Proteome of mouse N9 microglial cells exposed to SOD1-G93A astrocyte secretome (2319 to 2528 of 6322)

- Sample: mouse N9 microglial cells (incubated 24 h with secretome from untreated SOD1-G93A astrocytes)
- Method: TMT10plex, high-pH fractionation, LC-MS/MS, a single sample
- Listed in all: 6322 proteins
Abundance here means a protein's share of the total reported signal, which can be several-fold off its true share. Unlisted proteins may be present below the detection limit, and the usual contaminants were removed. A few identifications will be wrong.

| gene | share (ppm) |
| --- | --- |
| D3Z1N9 | 120 |
| Heatr5a | 120 |
| Cox5a | 120 |
| Cyc1 | 120 |
| App | 120 |
| Tmx1 | 120 |
| AKAP8 | 120 |
| Snupn | 120 |
| Cc2d1a | 120 |
| Poldip2 | 120 |
| COMTD1 | 120 |
| Aaas | 120 |
| Ndufa6 | 120 |
| RTN1 | 120 |
| Tbc1d8b | 120 |
| Slc2a1 | 120 |
| Comt | 120 |
| Tp53bp1 | 120 |
| SURF1 | 120 |
| PLOD2 | 120 |
| Armc6 | 120 |
| Pgm2l1 | 120 |
| Ubr3 | 120 |
| Ap2s1 | 120 |
| Atg16l1 | 120 |
| Sh3bgrl3 | 120 |
| Pdpr | 120 |
| Adi1 | 120 |
| Haus5 | 120 |
| TCEA1 | 120 |
| GCDH | 120 |
| JMJD1C | 120 |
| Mpst | 110 |
| Dhrs7 | 110 |
| Urod | 110 |
| Csnk2a2 | 110 |
| Lhfpl2 | 110 |
| GM15800 | 110 |
| Uvrag | 110 |
| ACSS2 | 110 |
| Dhrs11 | 110 |
| PLCG1 | 110 |
| Zng1 | 110 |
| Dlg1 | 110 |
| Sdf2l1 | 110 |
| PAKAP | 110 |
| Nudt19 | 110 |
| Ca13 | 110 |
| Gpt2 | 110 |
| Ube2v2 | 110 |
| Nmd3 | 110 |
| Ttf2 | 110 |
| Tmem33 | 110 |
| RAB35 | 110 |
| USP33 | 110 |
| Tmem209 | 110 |
| NFKB2 | 110 |
| CD44 | 110 |
| Dhx8 | 110 |
| Nsun4 | 110 |
| Ube2q1 | 110 |
| Poglut2 | 110 |
| Mfsd10 | 110 |
| Npc1 | 110 |
| Rabgap1 | 110 |
| SRPK2 | 110 |
| Uprt | 110 |
| ZC3H11A | 110 |
| Lamb2 | 110 |
| METTL16 | 110 |
| SH3BP1 | 110 |
| Smpdl3a | 110 |
| Crot | 110 |
| Mfsd1 | 110 |
| Dnase2a | 110 |
| ARRB2 | 110 |
| Eif6 | 110 |
| SPATA5 | 110 |
| Snf8 | 110 |
| MED23 | 110 |
| Irf3 | 110 |
| PREB | 110 |
| SNX15 | 110 |
| PSMD7 | 110 |
| SCAPER | 110 |
| Aldh7a1 | 110 |
| ATP6AP1 | 110 |
| IFI47 | 110 |
| Mocs3 | 110 |
| Scrib | 110 |
| Safb2 | 110 |
| MAPRE1 | 110 |
| TUBB6 | 110 |
| Hectd3 | 110 |
| PECR | 110 |
| Ptpn12 | 110 |
| DNPEP | 110 |
| Cpne8 | 110 |
| SASH1 | 110 |
| PPP2R5D | 110 |
| Czib | 110 |
| Chaf1a | 110 |
| TRIM33 | 110 |
| Naa16 | 110 |
| Uqcc1 | 110 |
| Plbd2 | 110 |
| Actr8 | 110 |
| Dis3l2 | 110 |
| Mlycd | 110 |
| S100a6 | 110 |
| Virma | 110 |
| Map2k1 | 110 |
| Sting1 | 110 |
| Rtraf | 110 |
| Gtf2e2 | 110 |
| Katnb1 | 110 |
| Ppil4 | 110 |
| OGDHL | 110 |
| Fam98b | 110 |
| MSTO1 | 110 |
| Atm | 110 |
| Pank4 | 110 |
| Btf3 | 110 |
| Smcr8 | 110 |
| FASTKD5 | 110 |
| Kpna1 | 110 |
| Tmed4 | 110 |
| Rbm8a | 110 |
| Eci1 | 110 |
| NCAPD3 | 110 |
| Pycr3 | 110 |
| SPP1 | 110 |
| CHCHD6 | 110 |
| Atox1 | 110 |
| Orc1 | 110 |
| Zmat2 | 110 |
| Clk3 | 110 |
| Ndc80 | 110 |
| Ndufb10 | 110 |
| Pdcd10 | 110 |
| Nucb2 | 110 |
| Dync2h1 | 110 |
| SEC24A | 110 |
| ARHGAP17 | 110 |
| Atg2b | 110 |
| Ppil2 | 110 |
| REL | 110 |
| Ppcs | 110 |
| Rab34 | 110 |
| Tsc2 | 110 |
| EMC2 | 110 |
| EHBP1L1 | 110 |
| Aldh6a1 | 110 |
| Q91WE4 | 110 |
| Gmppa | 110 |
| Tfb1m | 110 |
| Ctbs | 110 |
| Gstm5 | 110 |
| Arfip1 | 110 |
| Dctn4 | 110 |
| Hdgfl2 | 110 |
| FAIM | 110 |
| Cdv3 | 110 |
| Arl6ip5 | 110 |
| Fhl3 | 110 |
| Spryd7 | 110 |
| Mmgt1 | 110 |
| Ppm1f | 110 |
| Engase | 110 |
| TUBA4A | 110 |
| TMEM181A | 110 |
| Wdr7 | 110 |
| DHX35 | 110 |
| Src | 110 |
| Fdx1 | 110 |
| PROSC | 110 |
| Lipt1 | 110 |
| MARK2 | 110 |
| ANAPC4 | 110 |
| Mrpl44 | 110 |
| Bcs1l | 110 |
| Ift140 | 110 |
| Prepl | 110 |
| Rpl7l1 | 110 |
| WDR62 | 110 |
| Surf6 | 110 |
| TFAM | 110 |
| Prim2 | 110 |
| Mrps16 | 110 |
| Rbm34 | 110 |
| Spast | 110 |
| Ano6 | 110 |
| Fundc2 | 110 |
| Hnrnph2 | 110 |
| MRPL2 | 110 |
| Chchd4 | 110 |
| Pelp1 | 110 |
| MTA3 | 110 |
| Fkbp2 | 110 |
| Cops7a | 110 |
| Sfxn3 | 110 |
| Rplp2 | 100 |
| CAMK2D | 100 |
| Gabpa | 100 |
| Ube2h | 100 |
| Alyref | 100 |
| ITGAV | 100 |
| Nelfb | 100 |
| Rnaseh2a | 100 |
| Abcb10 | 100 |